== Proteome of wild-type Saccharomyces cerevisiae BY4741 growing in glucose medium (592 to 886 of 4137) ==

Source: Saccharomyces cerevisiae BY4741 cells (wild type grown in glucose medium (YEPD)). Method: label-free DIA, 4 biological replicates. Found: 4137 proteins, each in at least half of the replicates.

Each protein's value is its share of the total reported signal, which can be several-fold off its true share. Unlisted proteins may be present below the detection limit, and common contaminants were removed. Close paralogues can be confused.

• Actin-related protein 2 (ARP2) [P32381] | 140 ppm
• rRNA-processing protein EBP2 (EBP2) [P36049] | 140 ppm
• Nicotinamidase (PNC1) [P53184] | 140 ppm
• Dolichyl-diphosphooligosaccharide--protein glycosyltransferase subunit WBP1 (WBP1) [P33767] | 140 ppm
• Uncharacterized protein YMR315W (YMR315W) [Q04869] | 140 ppm
• Prohibitin-1 (PHB1) [P40961] | 140 ppm
• Tubulin alpha-3 chain (TUB3) [P09734] | 140 ppm
• FK506-binding protein 4 (FPR4) [Q06205] | 140 ppm
• Uridylate kinase (URA6) [P15700] | 140 ppm
• Cell division control protein 12 (CDC12) [P32468] | 140 ppm
• Eukaryotic translation initiation factor 3 subunit I (TIF34) [P40217] | 140 ppm
• 26S proteasome regulatory subunit RPN9 (RPN9) [Q04062] | 140 ppm
• Protein kinase-like protein SCY1 (SCY1) [P53009] | 140 ppm
• Ribulose-phosphate 3-epimerase (RPE1) [P46969] | 140 ppm
• Aldehyde dehydrogenase 5, mitochondrial (ALD5) [P40047] | 140 ppm
• Coatomer subunit delta (RET2) [P43621] | 140 ppm
• Alpha-soluble NSF attachment protein (SEC17) [P32602] | 140 ppm
• 26S proteasome regulatory subunit 8 homolog (RPT6) [Q01939] | 140 ppm
• NADP-dependent alcohol dehydrogenase 6 (ADH6) [Q04894] | 140 ppm
• Fumarate hydratase, mitochondrial (FUM1) [P08417] | 140 ppm
• Essential nuclear protein 1 (ENP1) [P38333] | 140 ppm
• Adenylyl cyclase-associated protein (SRV2) [P17555] | 140 ppm
• Long-chain-fatty-acid--CoA ligase 4 (FAA4) [P47912] | 140 ppm
• 20S-pre-rRNA D-site endonuclease NOB1 (NOB1) [Q08444] | 140 ppm
• 60S ribosomal subunit assembly/export protein LOC1 (LOC1) [P43586] | 140 ppm
• LOG family protein YJL055W (YJL055W) [P47044] | 140 ppm
• Diphthine methyl ester synthase (DPH5) [P32469] | 140 ppm
• Hydroxyacylglutathione hydrolase, cytoplasmic isozyme (GLO2) [Q05584] | 140 ppm
• Cytochrome c1, heme protein, mitochondrial (CYT1) [P07143] | 140 ppm
• Uncharacterized protein YNL208W (YNL208W) [P40159] | 140 ppm
• Transcription factor SPN1 (SPN1) [Q06505] | 130 ppm
• ATP phosphoribosyltransferase (HIS1) [P00498] | 130 ppm
• Saccharopine dehydrogenase [NADP(+), L-glutamate-forming] (LYS9) [P38999] | 130 ppm
• Pyruvate carboxylase 1 (PYC1/PYC2) [P11154] | 130 ppm
• GrpE protein homolog, mitochondrial (MGE1) [P38523] | 130 ppm
• Cell division control protein 3 (CDC3) [P32457] | 130 ppm
• SEC14 cytosolic factor (SEC14) [P24280] | 130 ppm
• U3 small nucleolar ribonucleoprotein protein IMP4 (IMP4) [P53941] | 130 ppm
• Ribosome biogenesis protein NSA2 (NSA2) [P40078] | 130 ppm
• DNA-directed RNA polymerase II subunit RPB1 (RPO21) [P04050] | 130 ppm
• Deoxyuridine 5'-triphosphate nucleotidohydrolase (DUT1) [P33317] | 130 ppm
• Non-classical export protein 2 (NCE102) [Q12207] | 130 ppm
• LSM complex subunit LSM5 (LSM5) [P40089] | 130 ppm
• Orotate phosphoribosyltransferase 1 (URA5) [P13298] | 130 ppm
• Phosphoribosylaminoimidazole carboxylase (ADE2) [P21264] | 130 ppm
• Actin-regulating kinase PRK1 (PRK1) [P40494] | 130 ppm
• Translation machinery-associated protein 20 (TMA20) [P89886] | 130 ppm
• Protein THO1 (THO1) [P40040] | 130 ppm
• Protein transport protein SEC23 (SEC23) [P15303] | 130 ppm
• ATP synthase subunit 4, mitochondrial (ATP4) [P05626] | 130 ppm
• Glutathione peroxidase-like peroxiredoxin 2 (GPX2) [P38143] | 130 ppm
• Cytochrome b-c1 complex subunit 7, mitochondrial (QCR7) [P00128] | 130 ppm
• Acyl-CoA desaturase 1 (OLE1) [P21147] | 130 ppm
• T-complex protein 1 subunit eta (CCT7) [P42943] | 130 ppm
• ADP-ribose pyrophosphatase (YSA1) [Q01976] | 130 ppm
• Sodium/potassium exporting P-type ATPase 1 (ENA1/ENA5) [P13587] | 120 ppm
• Prohibitin-2 (PHB2) [P50085] | 120 ppm
• [NU+] prion formation protein 1 (NEW1) [Q08972] | 120 ppm
• Adenine deaminase (AAH1) [P53909] | 120 ppm
• T-complex protein 1 subunit zeta (CCT6) [P39079] | 120 ppm
• Glucose-6-phosphate 1-epimerase (YMR099C) [Q03161] | 120 ppm
• Sideroflexin FSF1 (FSF1) [Q12029] | 120 ppm
• Guanine nucleotide exchange factor SRM1 (SRM1) [P21827] | 120 ppm
• Endosomal protein P24B (EMP24) [P32803] | 120 ppm
• High-affinity hexose transporter HXT6 (HXT6/HXT7) [P39003] | 120 ppm
• MYG1 protein YER156C (YER156C) [P40093] | 120 ppm
• Cytochrome c peroxidase, mitochondrial (CCP1) [P00431] | 120 ppm
• U3 small nucleolar RNA-associated protein 14 (UTP14) [Q04500] | 120 ppm
• Prefoldin subunit 3 (PAC10) [P48363] | 120 ppm
• Large ribosomal subunit protein eL33B (RPL33B) [P41056] | 120 ppm
• Proteasome-interacting protein CIC1 (CIC1) [P38779] | 120 ppm
• Putative uncharacterized oxidoreductase YGL039W (YGL039W) [P53183] | 120 ppm
• Serine/arginine (SR)-type shuttling mRNA binding protein GBP2 (GBP2) [P25555] | 120 ppm
• Probable secreted beta-glucosidase UTH1 (UTH1) [P36135] | 120 ppm
• Citrate/oxoglutarate carrier protein (YHM2) [Q04013] | 120 ppm
• Kinetochore protein SPC25 (SPC25) [P40014] | 120 ppm
• F-actin-capping protein subunit alpha (CAP1) [P28495] | 120 ppm
• Mitochondrial import inner membrane translocase subunit TIM44 (TIM44) [Q01852] | 120 ppm
• Uncharacterized protein YPR063C (YPR063C) [Q12160] | 120 ppm
• Endoplasmic reticulum vesicle protein 25 (ERV25) [P54837] | 120 ppm
• 26S proteasome regulatory subunit RPN2 (RPN2) [P32565] | 120 ppm
• Large ribosomal subunit protein bL12m (MNP1) [P53163] | 120 ppm
• Myosin tail region-interacting protein MTI1 (BBC1) [P47068] | 120 ppm
• Uncharacterized protein YLR257W (YLR257W) [Q06146] | 120 ppm
• 26S proteasome regulatory subunit RPN13 (RPN13) [O13563] | 120 ppm
• Thiosulfate sulfurtransferase RDL2, mitochondrial (RDL2) [Q08742] | 120 ppm
• Argininosuccinate lyase (ARG4) [P04076] | 120 ppm
• GTP-binding protein YPT1 (YPT1) [P01123] | 120 ppm
• UPF0642 protein YBL028C (YBL028C) [P38202] | 120 ppm
• Nucleoporin NUP57 (NUP57) [P48837] | 120 ppm
• 25S rRNA (cytosine(2870)-C(5))-methyltransferase (NOP2) [P40991] | 120 ppm
• Ribosome biogenesis protein BRX1 (BRX1) [Q08235] | 120 ppm
• Protein KRI1 (KRI1) [P42846] | 110 ppm
• Translation initiation factor RLI1 (RLI1) [Q03195] | 110 ppm
• Uncharacterized protein YIL002W-A (YIL002W-A) [Q3E7Z5] | 110 ppm
• Nucleolar protein 4 (NOP4) [P37838] | 110 ppm
• Cyclin-dependent kinase 1 (CDC28) [P00546] | 110 ppm
• Protein HMF1 (HMF1) [P40037] | 110 ppm
• Protein SSP120 (SSP120) [P39931] | 110 ppm
• F(1)-ATPase inhibitor IF(1), mitochondrial (INH1) [P01097] | 110 ppm
• Putative tyrosine-protein phosphatase OCA1 (OCA1) [P50946] | 110 ppm
• Ribosome biogenesis protein ALB1 (ALB1) [P47019] | 110 ppm
• RNA polymerase-associated protein LEO1 (LEO1) [P38439] | 110 ppm
• Family of serine hydrolases 1 (FSH1) [P38777] | 110 ppm
• Altered inheritance rate of mitochondria protein 29 (AIM29) [P36154] | 110 ppm
• 26S proteasome regulatory subunit RPN7 (RPN7) [Q06103] | 110 ppm
• DNA-directed RNA polymerase II subunit RPB9 (RPB9) [P27999] | 110 ppm
• Fatty aldehyde dehydrogenase HFD1 (HFD1) [Q04458] | 110 ppm
• General transcriptional corepressor TUP1 (TUP1) [P16649] | 110 ppm
• Replication factor A protein 2 (RFA2) [P26754] | 110 ppm
• Mitochondrial acidic protein MAM33 (MAM33) [P40513] | 110 ppm
• Small ribosomal subunit protein eS10A (RPS10A) [Q08745] | 110 ppm
• Inosine triphosphate pyrophosphatase (HAM1) [P47119] | 110 ppm
• S-adenosylmethionine synthase 2 (SAM2) [P19358] | 110 ppm
• DNA-directed RNA polymerase I subunit RPA43 (RPA43) [P46669] | 110 ppm
• KRR1 small subunit processome component (KRR1) [P25586] | 110 ppm
• Fatty acid elongase 2 (ELO2) [P25358] | 110 ppm
• Chorismate mutase (ARO7) [P32178] | 110 ppm
• Protein-lysine N-methyltransferase EFM1 (EFM1) [P38732] | 110 ppm
• 26S proteasome regulatory subunit RPN12 (RPN12) [P32496] | 110 ppm
• Ornithine aminotransferase (CAR2) [P07991] | 110 ppm
• 6-phosphogluconolactonase 3 (SOL3) [P38858] | 110 ppm
• 27S pre-rRNA (guanosine(2922)-2'-O)-methyltransferase (SPB1) [P25582] | 110 ppm
• NADPH--cytochrome P450 reductase (NCP1) [P16603] | 110 ppm
• RNA polymerase II transcriptional coactivator SUB1 (SUB1) [P54000] | 110 ppm
• Serine/threonine-protein phosphatase PP1-2 (GLC7) [P32598] | 110 ppm
• Actin-interacting protein 1 (AIP1) [P46680] | 110 ppm
• DNA-directed RNA polymerase III subunit RPC4 (RPC53) [P25441] | 110 ppm
• DNA-directed RNA polymerase I subunit RPA190 (RPA190) [P10964] | 110 ppm
• Adenine phosphoribosyltransferase 1 (APT1) [P49435] | 110 ppm
• Nucleoporin NSP1 (NSP1) [P14907] | 110 ppm
• GTP-binding protein YPT31/YPT8 (YPT31/YPT32) [P38555] | 110 ppm
• Protein-lysine N-methyltransferase EFM5 (EFM5) [P53200] | 100 ppm
• ATP synthase subunit d, mitochondrial (ATP7) [P30902] | 100 ppm
• rRNA biogenesis protein RRP36 (RRP36) [Q12481] | 100 ppm
• Thiosulfate sulfurtransferase TUM1 (TUM1) [Q08686] | 100 ppm
• DNA-directed RNA polymerase II subunit RPB4 (RPB4) [P20433] | 100 ppm
• Pyridoxal phosphate homeostasis protein (YBL036C) [P38197] | 100 ppm
• 26S proteasome regulatory subunit RPN5 (RPN5) [Q12250] | 100 ppm
• 3-hydroxy-3-methylglutaryl-coenzyme A reductase 1 (HMG1) [P12683] | 100 ppm
• Glucose-6-phosphate 1-dehydrogenase (ZWF1) [P11412] | 100 ppm
• Uncharacterized protein YNL134C (YNL134C) [P53912] | 100 ppm
• Eisosome protein 1 (EIS1) [Q05050] | 100 ppm
• rRNA biogenesis protein RRP5 (RRP5) [Q05022] | 100 ppm
• Isocitrate dehydrogenase [NAD] subunit 2, mitochondrial (IDH2) [P28241] | 100 ppm
• mRNA transport regulator MTR2 (MTR2) [P34232] | 100 ppm
• Transcription elongation factor SPT5 (SPT5) [P27692] | 100 ppm
• Eukaryotic translation initiation factor 3 subunit C (NIP1) [P32497] | 100 ppm
• ATP-dependent RNA helicase HAS1 (HAS1) [Q03532] | 100 ppm
• Protein PSP2 (PSP2) [P50109] | 100 ppm
• Proteasome subunit beta type-1 (PRE3) [P38624] | 100 ppm
• Probable electron transfer flavoprotein subunit alpha, mitochondrial (AIM45) [Q12480] | 100 ppm
• Synaptobrevin homolog 1 (SNC1/SNC2) [P31109] | 100 ppm
• Uncharacterized protein YNR034W-A (YNR034W-A) [Q3E841] | 100 ppm
• Zinc finger chaperone ZPR1 (ZPR1) [P53303] | 100 ppm
• Cytochrome c oxidase assembly factor 3, mitochondrial (COA3) [Q3E7B2] | 100 ppm
• ATP synthase subunit J, mitochondrial (ATP18) [P81450] | 100 ppm
• tRNA (guanine(26)-N(2))-dimethyltransferase, mitochondrial (TRM1) [P15565] | 100 ppm
• Thioredoxin-3, mitochondrial (TRX3) [P25372] | 100 ppm
• Protein GCN20 (GCN20) [P43535] | 99 ppm
• UPF0674 endoplasmic reticulum membrane protein YNR021W (YNR021W) [P53723] | 99 ppm
• ATP-dependent RNA helicase DRS1 (DRS1) [P32892] | 99 ppm
• Putative carboxymethylenebutenolidase (YDL086W) [Q07505] | 98 ppm
• Alpha-1,2 mannosyltransferase KTR1 (KTR1) [P27810] | 98 ppm
• Ribonucleoside-diphosphate reductase large chain 1 (RNR1) [P21524] | 98 ppm
• Plasma membrane-associated coenzyme Q6 reductase PGA3 (PGA3) [Q12746] | 98 ppm
• SERF-like protein YDL085C-A (YDL085C-A) [Q3E7B7] | 98 ppm
• Ras-related protein SEC4 (SEC4) [P07560] | 98 ppm
• Mitochondrial phosphate carrier protein (MIR1) [P23641] | 98 ppm
• Nucleoporin NUP2 (NUP2) [P32499] | 98 ppm
• Prefoldin subunit 4 (GIM3) [P53900] | 97 ppm
• ADP-ribosylation factor GTPase-activating protein GCS1 (GCS1) [P35197] | 97 ppm
• Actin-related protein 4 (ARP4) [P80428] | 97 ppm
• Glycolipid 2-alpha-mannosyltransferase (KRE2) [P27809] | 97 ppm
• tRNA N6-adenosine threonylcarbamoyltransferase (KAE1) [P36132] | 97 ppm
• Ribosome-interacting GTPase 1 (RBG1) [P39729] | 97 ppm
• Tropomyosin-2 (TPM2) [P40414] | 97 ppm
• DNA-directed RNA polymerase I subunit RPA49 (RPA49) [Q01080] | 97 ppm
• PMA1 stabilization in the Golgi protein 1 (PSG1) [P36081] | 97 ppm
• Multifunctional methyltransferase subunit TRM112 (TRM112) [P53738] | 96 ppm
• RNA cytidine acetyltransferase (KRE33) [P53914] | 96 ppm
• Acyl carrier protein, mitochondrial (ACP1) [P32463] | 96 ppm
• Oxysterol-binding protein homolog 6 (OSH6) [Q02201] | 96 ppm
• Clathrin heavy chain (CHC1) [P22137] | 96 ppm
• S-(hydroxymethyl)glutathione dehydrogenase (SFA1) [P32771] | 95 ppm
• Protein SSO2 (SSO2) [P39926] | 95 ppm
• V-type proton ATPase subunit a, vacuolar isoform (VPH1) [P32563] | 95 ppm
• Replication factor A protein 3 (RFA3) [P26755] | 95 ppm
• Protein FMP52, mitochondrial (FMP52) [P40008] | 93 ppm
• Protein HGH1 (HGH1) [P48362] | 93 ppm
• Adrenodoxin homolog, mitochondrial (YAH1) [Q12184] | 93 ppm
• C-1-tetrahydrofolate synthase, mitochondrial (MIS1) [P09440] | 93 ppm
• External NADH-ubiquinone oxidoreductase 1, mitochondrial (NDE1) [P40215] | 93 ppm
• Glutamate 5-kinase (PRO1) [P32264] | 92 ppm
• 2-hydroxyacyl-CoA lyase (PXP1) [P39994] | 92 ppm
• CTP synthase 1 (URA7) [P28274] | 92 ppm
• Uncharacterized GTP-binding protein YGR210C (YGR210C) [P42942] | 92 ppm
• ATP synthase subunit epsilon, mitochondrial (ATP15) [P21306] | 91 ppm
• Spindle pole body component 110 (SPC110) [P32380] | 91 ppm
• Potassium-activated aldehyde dehydrogenase, mitochondrial (ALD4) [P46367] | 90 ppm
• Threonine dehydratase, mitochondrial (ILV1) [P00927] | 90 ppm
• Ribosome assembly protein RRB1 (RRB1) [Q04225] | 90 ppm
• Vacuolar protein-sorting-associated protein 46 (DID2) [P69771] | 90 ppm
• Squalene epoxidase ERG1 (ERG1) [P32476] | 90 ppm
• Glutathione peroxidase-like peroxiredoxin HYR1 (HYR1) [P40581] | 90 ppm
• Transcription elongation factor S-II (DST1) [P07273] | 90 ppm
• LSM complex subunit LSM4 (LSM4) [P40070] | 90 ppm
• Dolichyl-phosphate-mannose--protein mannosyltransferase 4 (PMT4) [P46971] | 90 ppm
• Ribosomal RNA small subunit methyltransferase NEP1 (EMG1) [Q06287] | 89 ppm
• Nucleolar GTP-binding protein 2 (NOG2) [P53742] | 89 ppm
• Ubiquitin carboxyl-terminal hydrolase 6 (UBP6) [P43593] | 89 ppm
• Mitochondrial import receptor subunit TOM20 (TOM20) [P35180] | 89 ppm
• Ribosomal RNA-processing protein 14 (RRP14) [P36080] | 89 ppm
• Copper transport protein CTR1 (CTR1) [P49573] | 88 ppm
• Saccharopine dehydrogenase [NAD(+), L-lysine-forming] (LYS1) [P38998] | 88 ppm
• Regulator of Ty1 transposition protein 102 (RTT102) [P53330] | 88 ppm
• Probable family 17 glucosidase SCW4 (SCW4) [P53334] | 88 ppm
• 26S proteasome subunit RPT4 (RPT4) [P53549] | 88 ppm
• Nucleolar protein 6 (NOP6) [Q07623] | 88 ppm
• Prefoldin subunit 2 (GIM4) [P40005] | 88 ppm
• Ribosome maturation protein SDO1 (SDO1) [Q07953] | 87 ppm
• Alpha N-terminal protein methyltransferase 1 (TAE1) [P38340] | 87 ppm
• Probable electron transfer flavoprotein subunit beta (CIR1) [P42940] | 87 ppm
• Altered inheritance of mitochondria protein 9, mitochondrial (AIM9) [P40053] | 87 ppm
• Protease B inhibitor 2 (PBI2) [P0CT04] | 87 ppm
• 2-dehydropantoate 2-reductase (PAN5) [P38787] | 86 ppm
• Cysteine--tRNA ligase (YNL247W) [P53852] | 86 ppm
• Pre-rRNA-processing protein PNO1 (PNO1) [Q99216] | 86 ppm
• DNA-directed RNA polymerase II subunit RPB11 (RPB11) [P38902] | 85 ppm
• Cell division control protein 42 (CDC42) [P19073] | 85 ppm
• Maintenance of telomere capping protein 1 (MTC1) [P47018] | 85 ppm
• Glucose-signaling factor 2 (GSF2) [Q04697] | 85 ppm
• Vacuolar transporter chaperone complex subunit 2 (VTC2) [P43585] | 85 ppm
• Phosphoserine phosphatase (SER2) [P42941] | 85 ppm
• Vacuolar protein sorting/targeting protein VPS10 (PEP1) [P32319] | 85 ppm
• Protein ISD11 (ISD11) [Q6Q560] | 85 ppm
• Guanine nucleotide-binding protein alpha-1 subunit (GPA1) [P08539] | 85 ppm
• Hydroxyacylglutathione hydrolase, mitochondrial (GLO4) [Q12320] | 84 ppm
• 3-hydroxyanthranilate 3,4-dioxygenase (BNA1) [P47096] | 84 ppm
• Nuclear cap-binding protein complex subunit 1 (STO1) [P34160] | 84 ppm
• TATA-box-binding protein (SPT15) [P13393] | 84 ppm
• Probable pseudouridine-5'-phosphatase YKL033W-A (YKL033W-A) [Q86ZR7] | 84 ppm
• Rab GDP-dissociation inhibitor (GDI1) [P39958] | 84 ppm
• Beta-glucan synthesis-associated protein KRE6 (KRE6) [P32486] | 83 ppm
• LSM complex subunit LSM6 (LSM6) [Q06406] | 83 ppm
• FACT complex subunit SPT16 (SPT16) [P32558] | 83 ppm
• Aspartokinase (HOM3) [P10869] | 83 ppm
• EH domain-containing and endocytosis protein 1 (EDE1) [P34216] | 83 ppm
• NADH-cytochrome b5 reductase 1 (CBR1) [P38626] | 83 ppm
• Glycerol-3-phosphate dehydrogenase [NAD(+)] 2, mitochondrial (GPD2) [P41911] | 83 ppm
• Signal recognition particle subunit SEC65 (SEC65) [P29478] | 83 ppm
• Ran-specific GTPase-activating protein 2 (YRB2) [P40517] | 83 ppm
• Protein STU2 (STU2) [P46675] | 83 ppm
• Ribosomal RNA-processing protein 15 (RRP15) [Q06511] | 82 ppm
• Synaptobrevin homolog YKT6 (YKT6) [P36015] | 82 ppm
• Coatomer subunit beta' (SEC27) [P41811] | 82 ppm
• Cu(2+) suppressing and bleomycin sensitive protein 1 (CUB1) [Q08977] | 82 ppm
• Shuttling pre-60S factor ECM1 (ECM1) [P39715] | 82 ppm
• Seventh homolog of septin 1 (SHS1) [Q07657] | 82 ppm
• Epsin-3 (ENT3) [P47160] | 81 ppm
• Glycogenin-2 (GLG2) [P47011] | 81 ppm
• Sterol-4-alpha-carboxylate 3-dehydrogenase ERG26, decarboxylating (ERG26) [P53199] | 81 ppm
• Transposon Ty1-DR2 Gag polyprotein (TY1A-DR2/TY1B-MR1/TY1B-NL1/…) [Q03964] | 81 ppm
• Proteasome subunit beta type-5 (PRE2) [P30656] | 81 ppm
• Pescadillo homolog (NOP7) [P53261] | 81 ppm
• CAAX prenyl protease 1 (STE24) [P47154] | 81 ppm
• Vacuolar import and degradation protein 27 (VID27) [P40157] | 81 ppm
• rRNA-processing protein EFG1 (EFG1) [Q3E705] | 81 ppm
• Delta-1-pyrroline-5-carboxylate dehydrogenase, mitochondrial (PUT2) [P07275] | 81 ppm
• CDP-diacylglycerol--inositol 3-phosphatidyltransferase (PIS1) [P06197] | 81 ppm
• Delta(7)-sterol 5(6)-desaturase ERG3 (ERG3) [P32353] | 81 ppm
• Mitochondrial outer membrane protein OM45 (OM45) [P16547] | 80 ppm
• Methylthioribose-1-phosphate isomerase (MRI1) [Q06489] | 80 ppm
• Coatomer subunit gamma (SEC21) [P32074] | 80 ppm
• PAB1-binding protein 1 (PBP1) [P53297] | 80 ppm
• Exosome complex component CSL4 (CSL4) [P53859] | 80 ppm
• Ubiquitin-conjugating enzyme variant MMS2 (MMS2) [P53152] | 80 ppm
• SUMO-conjugating enzyme UBC9 (UBC9) [P50623] | 80 ppm
• Methionine aminopeptidase 2 (MAP2) [P38174] | 80 ppm
• Protein transport protein SEC13 (SEC13) [Q04491] | 80 ppm
• Protein MEH1 (MEH1) [Q02205] | 79 ppm
• Serine/threonine-protein phosphatase PP2A-2 catalytic subunit (PPH22) [P23595] | 79 ppm
• Ribosome biogenesis protein ERB1 (ERB1) [Q04660] | 79 ppm
• Ribosome biogenesis protein SSF1 (SSF1/SSF2) [P38789] | 79 ppm
• Ubiquitin-like protein MDY2 (MDY2) [Q12285] | 79 ppm
• 26S proteasome regulatory subunit 6B homolog (RPT3) [P33298] | 79 ppm
• Phospho-2-dehydro-3-deoxyheptonate aldolase, phenylalanine-inhibited (ARO3) [P14843] | 79 ppm
• Actin cytoskeleton-regulatory complex protein SLA1 (SLA1) [P32790] | 78 ppm
• Frataxin homolog, mitochondrial (YFH1) [Q07540] | 78 ppm
• Histone H1 (HHO1) [P53551] | 78 ppm
• Actin-related protein 3 (ARP3) [P47117] | 78 ppm
• Nucleolar protein 16 (NOP16) [P40007] | 77 ppm
• Large subunit GTPase 1 (LSG1) [P53145] | 77 ppm
• Pre-rRNA-processing protein ESF1 (ESF1) [Q06344] | 77 ppm
• Ankyrin repeat-containing protein YGL242C (YGL242C) [P53066] | 77 ppm